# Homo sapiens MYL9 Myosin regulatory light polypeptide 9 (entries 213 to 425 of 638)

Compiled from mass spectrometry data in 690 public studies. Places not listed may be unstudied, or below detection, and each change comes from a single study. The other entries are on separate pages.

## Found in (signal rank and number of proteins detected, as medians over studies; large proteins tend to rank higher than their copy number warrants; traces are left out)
  melanoma tumor | rank 730 of 2700 (1 study)
  brain | rank 1000 of 5100 (2 studies, 830 to 1200)
  lentoid bodies | rank 1300 of 8700 (1 study)
  OVCAR-3 cells | rank 1300 of 8700 (2 studies, 450 to 2200)
  breast lobules | rank 430 of 900 (1 study)
  thyroid gland | rank 920 of 4100 (2 studies, 720 to 1100)
  frontal cortex | rank 1000 of 5300 (2 studies, 390 to 1700)
  cancer-associated fibroblasts | rank 1200 of 6700 (2 studies, 74 to 2300)
  SEM cells | rank 1300 of 8100 (1 study)
  HUVEC-CS cells | rank 1100 of 5900 (1 study)
  SNU-387 cells | rank 1200 of 6300 (2 studies, 120 to 2200)
  KCNR cells | rank 1400 of 8700 (1 study)
  cerebral cortex | rank 1100 of 5600 (3 studies, 370 to 3500)
  podocytes | rank 770 of 2700 (2 studies, 720 to 830)
  iPSC-derived endothelial cells | rank 1200 of 6700 (1 study)
  AGS cells | rank 1100 of 5300 (3 studies, 490 to 1900)
  heart left ventricle | rank 850 of 3100 (5 studies, 780 to 2000)
  placental villi (Homo sapiens with Zika virus) | rank 880 of 3200 (1 study)
  placental villi | rank 880 of 3200 (1 study)
  myoblasts | rank 900 of 3400 (1 study)
  sural nerve | rank 480 of 920 (1 study)
  olfactory bulb | rank 880 of 3000 (2 studies, 800 to 950)
  trophectoderm stem cells | rank 880 of 3000 (1 study)
  metastatic pancreatic ductal adenocarcinoma tumor | rank 1400 of 7000 (1 study)
  stem cell-derived cardiomyocyte aggregates | rank 1000 of 4000 (1 study)
  kidney organoids | rank 1000 of 3800 (2 studies, 760 to 1300)
  soleus muscle | rank 1300 of 5800 (1 study)
  lung alveoli | rank 690 of 1700 (1 study)
  A431 cells | rank 1300 of 6200 (2 studies, 500 to 2100)
  mammary gland | rank 520 of 950 (1 study)
  glioblastoma | rank 1500 of 8300 (2 studies, 190 to 2900)
  cholangiocytes | rank 1500 of 7500 (1 study)
  nasal mucosa | rank 830 of 2400 (2 studies, 270 to 1400)
  HFFF-TERT fibroblasts (Homo sapiens with human cytomegalovirus) | rank 1300 of 5800 (1 study)
  neural stem cells | rank 1600 of 8400 (2 studies, 68 to 3100)
  blood plasma | rank 470 of 760 (2 studies, 360 to 580)
  dental pulp | rank 510 of 870 (1 study)
  SK-HEP-1 cells | rank 1000 of 3600 (1 study)
  heart | rank 1100 of 4200 (3 studies, 660 to 1300)
  SiHa cells | rank 660 of 1400 (1 study)
  hTERT-BJ-5ta fibroblasts | rank 850 of 2300 (1 study)
  skeletal muscle | rank 900 of 2600 (10 studies, middle half 570 to 1300)
  ReN-derived astrocytes | rank 860 of 2300 (1 study)
  PSN1 cells | rank 1700 of 8900 (1 study)
  aortic smooth muscle cells | rank 1300 of 5300 (1 study)
  BT-474 cells | rank 1500 of 7300 (2 studies, 300 to 2800)
  myoblasts (Homo sapiens with Zika virus) | rank 1000 of 3300 (1 study)
  foreskin fibroblasts | rank 1000 of 3000 (3 studies, 380 to 1800)
  kidney tubulointerstitium | rank 1500 of 6800 (1 study)
  osteoblasts | rank 1600 of 7100 (1 study)
  pancreatic stroma | rank 840 of 2000 (1 study)
  follicular fluid | rank 590 of 980 (1 study)
  astrocytes (Homo sapiens with Severe acute respiratory syndrome coronavirus 2) | rank 1400 of 5600 (1 study)
  pancreatic tumor epithelium | rank 1100 of 3200 (1 study)
  type 1 skeletal muscle fibers | rank 840 of 1900 (1 study)
  tumor | rank 1500 of 6200 (1 study)
  OVSAHO cells | rank 1400 of 5000 (1 study)
  ACHN cells | rank 1200 of 3400 (1 study)
  786-O cells | rank 940 of 2200 (1 study)
  epiretinal membrane | rank 680 of 1200 (1 study)
  parietal cortex | rank 1200 of 3700 (1 study)
  temporal lobe | rank 1300 of 3800 (1 study)
  brainstem | rank 1300 of 4000 (1 study)
  kidney cortex | rank 1400 of 4600 (2 studies, 870 to 1900)
  craniopharyngioma | rank 1200 of 3600 (1 study)
  DAOY cells | rank 1600 of 5900 (2 studies, 1000 to 2100)
  cerebellum | rank 1300 of 3800 (2 studies, 1100 to 1400)
  tonsil | rank 1200 of 3600 (2 studies, 740 to 1700)
  lymph node perfusate | rank 810 of 1500 (1 study)
  occipital cortex | rank 1300 of 3800 (1 study)
  WI-38 cells | rank 1100 of 2500 (1 study)
  U-87 MG cells | rank 1900 of 7900 (2 studies, 750 to 3100)
  type 2 skeletal muscle fibers | rank 940 of 1900 (1 study)
  pancreatic islets | rank 1500 of 4700 (3 studies, 740 to 2200)
  retina | rank 990 of 2100 (1 study)
  meibomian gland carcinoma cells | rank 1300 of 3800 (1 study)
  peripheral blood leukemia cells | rank 1600 of 5700 (2 studies, 380 to 2900)
  temporal cortex | rank 1400 of 4300 (1 study)
  synovial fibroblasts | rank 1400 of 4100 (2 studies, 830 to 2100)
  hTERT RPE-1 cells | rank 1900 of 7100 (3 studies, 98 to 3700)
  induced pluripotent stem cells | rank 2000 of 7700 (12 studies, middle half 1000 to 3400)
  vertebra bone marrow | rank 1700 of 5400 (1 study)
  white matter | rank 790 of 1200 (1 study)
  RPE1 cells | rank 1400 of 3800 (4 studies, 980 to 2200)
  endometrial stromal cells | rank 830 of 1300 (1 study)
  ovarian tumor | rank 2000 of 7300 (3 studies, 470 to 2600)
  SGBS preadipocytes | rank 1200 of 2600 (1 study)
  granulosa cells | rank 1500 of 4000 (4 studies, 760 to 2000)
  epithelium overlying fibroblastic foci | rank 1200 of 2500 (1 study)
  astrocytes (Homo sapiens with Human immunodeficiency virus 1 with Severe acute respiratory syndrome coronavirus 2) | rank 1800 of 5600 (1 study)
  testis | rank 1500 of 3900 (2 studies, 810 to 2200)
  exocrine pancreas | rank 1900 of 5800 (2 studies, 640 to 3100)
  valve interstitial cells | rank 2100 of 7600 (1 study)
  iPSC-derived podocytes | rank 1400 of 3400 (1 study)
  A2780 cells | rank 2100 of 7300 (3 studies, 1200 to 2700)
  HK-2 cells (Homo sapiens with Severe acute respiratory syndrome coronavirus 2) | rank 1600 of 4300 (1 study)
  decidua | rank 1100 of 1900 (1 study)
  C-33 A cells | rank 920 of 1400 (1 study)
  high-grade glioma | rank 1700 of 4600 (1 study)
  pancreatic neuroendocrine neoplasm | rank 2100 of 7000 (1 study)
  OMM2.5 cells | rank 1400 of 3400 (1 study)
  gastric tumor tissue | rank 970 of 1500 (1 study)
  BeWo b30 cells | rank 1600 of 4000 (1 study)
  OV81.2 cells | rank 2200 of 7200 (1 study)
  brown adipocytes | rank 1400 of 3100 (1 study)
  left ventricle myocardium | rank 1400 of 2800 (1 study)
  medulla oblongata | rank 1400 of 2900 (1 study)
  HFFF-TERT fibroblasts | rank 2200 of 6900 (2 studies, 1500 to 2900)
  trophoblast stem cells | rank 1900 of 5200 (2 studies, 1600 to 2200)
  HFFF-TERT fibroblasts (Homo sapiens with Vaccinia virus) | rank 2300 of 6900 (2 studies, 1500 to 3100)
  TIG-3 cells | rank 2300 of 6700 (1 study)
  HaCaT cells | rank 2700 of 9000 (2 studies, 460 to 4900)
  HFF-1 cells (Homo sapiens with Human betaherpesvirus 5) | rank 2100 of 5100 (1 study)
  BT-549 cells | rank 2000 of 4800 (3 studies, 81 to 2200)
  monocyte-derived macrophages | rank 2300 of 6300 (2 studies, 650 to 4000)
  HT-1080 cells | rank 2100 of 5000 (3 studies, 2100 to 4600)
  MDA-MB-231 cells | rank 2000 of 4500 (18 studies, middle half 1100 to 3000)
  MFM223 and MDA-MB-231 cells | rank 2500 of 6900 (1 study)
  right ventricle myocardium | rank 1600 of 2600 (1 study)
  Caki-1 cells | rank 1400 of 2200 (1 study)
  U2OS cells | rank 2600 of 7100 (8 studies, middle half 2100 to 4200)
  teratoma | rank 1800 of 3400 (1 study)
  monocytes | rank 1800 of 3200 (2 studies, 1200 to 2400)
  HCT116 cells | rank 2400 of 6000 (9 studies, middle half 790 to 3300)
  THP-1 cells | rank 2500 of 6100 (5 studies, 280 to 4300)
  tumor interstitial fluid | rank 1500 of 2200 (1 study)
  A-498 cells | rank 2300 of 5300 (2 studies, 2000 to 2700)
  C-28/I2 cells | rank 2000 of 3800 (1 study)
  AC16 cells (Homo sapiens with Severe acute respiratory syndrome coronavirus 2) | rank 2100 of 4400 (1 study)
  PNT1A cells | rank 2400 of 5300 (1 study)
  melanoma | rank 2500 of 6100 (2 studies, 550 to 4600)
  exocrine pancreas parenchyma | rank 1600 of 2500 (1 study)
  QBI-293 cells | rank 2800 of 7000 (1 study)
  ovarian carcinoma | rank 2200 of 4400 (1 study)
  induced neurons | rank 3200 of 8700 (2 studies, 650 to 5800)
  CD34+ bone marrow cells | rank 2200 of 4100 (1 study)
  HSMM-C3 cells | rank 2200 of 4100 (1 study)
  cerebral organoids | rank 2800 of 6100 (3 studies, 860 to 3800)
  pheochromocytoma cells | rank 2200 of 3600 (1 study)
  SCC13 cells | rank 2400 of 4400 (1 study)
  SK-MEL-28 cells | rank 3800 of 11000 (1 study)
  GAMG cells | rank 3100 of 7000 (2 studies, 2100 to 4000)
  DKFZ-BT66 cells | rank 2800 of 5700 (1 study)
  germinal vesicle oocytes | rank 2900 of 6000 (1 study)
  THP-1 macrophages | rank 2300 of 4000 (4 studies, 1200 to 3100)
  Caco-2 cells | rank 2800 of 5700 (4 studies, 990 to 3500)
  Tig120 fibroblasts | rank 2200 of 3500 (1 study)
  Ishikawa cells | rank 2700 of 5400 (2 studies, 1300 to 4200)
  Huh7 cells | rank 3500 of 8200 (5 studies, 300 to 4100)
  OV231 cells | rank 3300 of 7200 (1 study)
  PEO1 cells | rank 3200 of 6300 (1 study)
  iPSC-derived macrophages | rank 3900 of 9100 (1 study)
  Panc-1 cells | rank 3300 of 6600 (4 studies, 1300 to 5400)
  luminal progenitor cells | rank 3100 of 5800 (1 study)
  low-grade serous ovarian carcinoma cell lines | rank 3000 of 5500 (1 study)
  A431/CCKBR cells | rank 2400 of 3500 (1 study)
  CaOV3 cells | rank 2900 of 5000 (1 study)
  CD4+CCR6+ T cells | rank 2900 of 5000 (1 study)
  cancer cell lines | rank 3500 of 7300 (1 study)
  liver spheroids | rank 3200 of 5900 (1 study)
  SNU-423 cells | rank 3500 of 6600 (1 study)
  BT-20 cells | rank 3900 of 8100 (1 study)
  embryoid bodies | rank 3700 of 7200 (1 study)
  fibroblasts (Homo sapiens with Human betaherpesvirus 5) | rank 3600 of 6900 (1 study)
  entorhinal cortex | rank 3100 of 4800 (1 study)
  Caco-2 cells (Homo sapiens with Severe acute respiratory syndrome coronavirus 2) | rank 3300 of 5200 (3 studies, 3000 to 3500)
  bone marrow plasma cells | rank 3500 of 5900 (1 study)
  proximal tubular epithelial cells | rank 3700 of 6400 (1 study)
  1BR3-hTERT cells | rank 4000 of 7400 (1 study)
  perirhinal cortex | rank 3300 of 4900 (1 study)
  ERα-CALUX cells | rank 3200 of 4700 (1 study)
  jejunal enterocytes | rank 3700 of 6200 (1 study)
  MDA-MB-231-LM2 cells | rank 3500 of 5600 (1 study)
  CA1 region of hippocampus | rank 3500 of 5300 (1 study)
  hippocampus | rank 3300 of 4700 (2 studies, 2900 to 3700)
  HFFF2 cells (Homo sapiens with Human betaherpesvirus 5) | rank 4000 of 6800 (1 study)
  IGROV1 cells | rank 3500 of 5200 (1 study)
  embryonic stem cells | rank 4600 of 9000 (3 studies, 3800 to 4800)
  iPSC-derived retinal pigment epithelium | rank 4300 of 7600 (1 study)
  bronchial epithelial cells (Homo sapiens with Severe acute respiratory syndrome-related coronavirus) | rank 3800 of 5400 (1 study)
  retinal pigment epithelium | rank 4300 of 7100 (1 study)
  osteosarcoma cells | rank 4400 of 7100 (1 study)
  mobilized peripheral blood CD34+ cells | rank 4800 of 8300 (1 study)
  liver sinusoidal endothelial cells | rank 4400 of 6800 (1 study)
  synovial membrane | rank 4400 of 7000 (1 study)
  SW1990 cells | rank 4500 of 7000 (1 study)
  Calu-3 cells (Homo sapiens with Severe acute respiratory syndrome coronavirus 2) | rank 4800 of 7500 (2 studies, 4600 to 4900)
  RKO cells | rank 4700 of 7400 (1 study)
  RC-K8 cells | rank 4900 of 7800 (1 study)
  jejunal enteroids | rank 4600 of 6700 (1 study)
  HFFF-TERT fibroblasts (Homo sapiens with Human betaherpesvirus 5) | rank 5000 of 7800 (1 study)
  Calu-3 cells | rank 4900 of 7400 (2 studies, 4800 to 5000)
  prefrontal cortex | rank 5200 of 8500 (1 study)

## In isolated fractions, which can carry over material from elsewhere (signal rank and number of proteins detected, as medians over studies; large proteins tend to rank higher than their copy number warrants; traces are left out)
  aorta, anion exchange early peak | rank 10 of 1200 (1 study)
  foreskin fibroblasts, nucleus | rank 22 of 4500 (1 study)
  aorta, anion exchange late peak | rank 20 of 1200 (1 study)
  aorta, whole extract | rank 23 of 1200 (1 study)
  iPSC-derived cardiac fibroblast matrix, decellularized extracellular matrix | rank 54 of 5700 (1 study)
  cerebral cortex, microvessels | rank 67 of 6100 (1 study)
  IMR-90 cells, insoluble fraction | rank 96 of 7300 (1 study)
  foreskin fibroblasts, cytoplasm | rank 99 of 5900 (1 study)
  lung fibroblasts, extracellular matrix | rank 51 of 850 (1 study)
  aorta, heparin cation exchange peak | rank 100 of 1900 (1 study)
  carotid atherosclerotic plaque, extracellular vesicles | rank 77 of 1100 (1 study)
  atherosclerotic plaque, culture medium | rank 53 of 470 (1 study)
  glomerulus, extracellular matrix-enriched fraction | rank 89 of 1100 (1 study)
  blood plasma, extracellular vesicles | rank 130 of 2000 (4 studies, 16 to 150)
  Man-13 embryonic stem cells, culture medium | rank 180 of 2300 (1 study)
  platelets, extracellular vesicles | rank 76 of 340 (1 study)
  placenta, extracellular matrix | rank 160 of 1100 (1 study)
  brain microvascular endothelial cells, extracellular vesicles | rank 280 of 2900 (1 study)
  iPSC-derived cardiomyocytes, culture medium | rank 220 of 1500 (1 study)
  ASC52telo cells, extracellular vesicles | rank 340 of 3700 (1 study)